Title: purU (Formyltetrahydrofolate deformylase), Escherichia coli

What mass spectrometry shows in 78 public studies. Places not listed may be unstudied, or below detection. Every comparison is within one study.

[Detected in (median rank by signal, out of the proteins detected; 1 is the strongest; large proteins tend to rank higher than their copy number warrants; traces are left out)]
- cultured cells (Escherichia coli with Piromyces finnis) [no. 470 of 1600 (1 study)]
- cultured cells [no. 520 of 1700 (68 studies, middle half 390 to 670)]
- cultured cells (Escherichia coli with Escherichia virus T7) [no. 720 of 2700 (1 study)]
- cultured cells (Escherichia coli with Escherichia phage hildybeyeler) [no. 810 of 2400 (1 study)]
- adhered cells [no. 570 of 1000 (1 study)]
- biofilm [no. 960 of 2100 (2 studies, 790 to 1100)]
- cultured cells (Escherichia coli with Eggerthella lenta) [no. 840 of 1300 (1 study)]
- SNU-C5 cells (Homo sapiens with Escherichia coli) [no. 6000 of 9100 (1 study)]

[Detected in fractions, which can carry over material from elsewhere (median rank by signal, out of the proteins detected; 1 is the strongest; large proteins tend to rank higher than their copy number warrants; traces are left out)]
- cultured cells, soluble high molecular weight fraction [no. 200 of 1800 (1 study)]
- cultured cells, insoluble fraction [no. 300 of 1100 (1 study)]
- cultured cells, soluble fraction [no. 470 of 2100 (1 study)]
- culture medium (Escherichia phage lambda with Escherichia coli) [no. 420 of 1500 (1 study)]

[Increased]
- Escherichia coli W3110 Δrha cells carrying a rhamnose-inducible expression vector, grown in LB; periplasmic hGH production (DsbA signal peptide) vs empty vector: 2.1x (n=3)
- Escherichia coli W3110 Δrha cells carrying a rhamnose-inducible expression vector, grown in LB; periplasmic hGH production (Hbp signal peptide) vs empty vector: 3.1x (n=3)
- Escherichia coli W3110 Δrha cells carrying a rhamnose-inducible expression vector, grown in LB; periplasmic hGH production (OmpA signal peptide) vs empty vector: 2.1x (n=3)
- Escherichia coli K12 cells recovered from titanium discs after 24 h; nanopillar surface NW-850-5 vs smooth titanium control surface: 2x (n=3)
- Escherichia coli K-12 cells growing in LB; 90 min outgrowth vs stationary phase (0 min): 2.8x (n=2)
- Escherichia coli MG1655 cultures grown to mid-log phase; relA spoT double mutant vs wild type: 2.3x (n=3)
- Escherichia coli K-12 MG1655 cultures; 5x rnpA49 amplification vs rnpA49 parent, both at 40 C: 1.4x (n=2)
- Escherichia coli K-12 MG1655 cultures in minimal medium; 0.95 mM glyphosate from start (chronic) vs vehicle control: 1.5x (n=3)
- engineered formatotrophic Escherichia coli K4 strains; K4M* strain vs K4e parental strain: 2.8x (n=3)
- engineered formatotrophic Escherichia coli K4 strains; evolved K4Me1 vs K4e parental strain: 3x (n=3)
- engineered formatotrophic Escherichia coli K4 strains; evolved K4Me2 vs K4e parental strain: 3.2x (n=3)

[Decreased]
- Escherichia coli K-12 DH5α cells grown in M9LB medium; early stationary phase vs exponential phase: 1.4x (n=3)
- Escherichia coli K-12 MG1655 cells grown in Gutnick minimal medium and nitrogen-starved for 24 h; sdsR deletion vs wild type: 1.3x (n=3)
- Escherichia coli cells grown in M9 minimal medium; strain LY177 vs strain BW25113, both in glucose: 1.9x (n=3)
- Escherichia coli BW25113 cells grown in Mueller Hinton broth, exponential phase; tolC ybjP double deletion vs wild type, exponential phase: 2.7x (n=3)
- Escherichia coli BW25113 cells grown in Mueller Hinton broth, stationary phase; tolC ybjP double deletion vs wild type, stationary phase: 2x (n=3)

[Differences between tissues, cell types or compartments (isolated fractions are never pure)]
- Escherichia coli cultured cells; outer membrane vesicles vs parent whole bacteria: 4.7x lower (n=3)